Title: Bos taurus ACOT7 palmitoyl-CoA hydrolase

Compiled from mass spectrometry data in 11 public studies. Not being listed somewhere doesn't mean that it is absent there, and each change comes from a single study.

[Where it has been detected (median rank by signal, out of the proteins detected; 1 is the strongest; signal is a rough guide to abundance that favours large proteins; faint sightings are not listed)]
- vitreous humor  no. 330 of 1200 (1 study)
- arcuate nucleus  no. 640 of 4300 (1 study)
- sperm  no. 640 of 2100 (2 studies, 470 to 810)
- cerebral cortex  no. 580 of 1200 (1 study)
- granulosa cells  no. 1300 of 4100 (1 study)
- MDBK cells  no. 1200 of 3100 (1 study)
- MDBK cells (Bos taurus with Caprine alphaherpesvirus 1)  no. 1300 of 3100 (1 study)
- anterior pituitary  no. 1400 of 3800 (1 study)
- blastocyst  no. 1300 of 2300 (1 study)
- testis  no. 2700 of 4400 (1 study)
- myoblasts  no. 3300 of 4800 (1 study)

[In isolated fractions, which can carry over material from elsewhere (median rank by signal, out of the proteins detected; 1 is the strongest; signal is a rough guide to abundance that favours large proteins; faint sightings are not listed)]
- vitreous humor, extracellular vesicles  no. 110 of 970 (1 study)

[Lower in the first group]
- primary bovine myoblast lines derived from skeletal muscle and expanded in culture; conventional differentiation medium vs undifferentiated myoblasts in myoblast medium: 1.8-fold (n=2)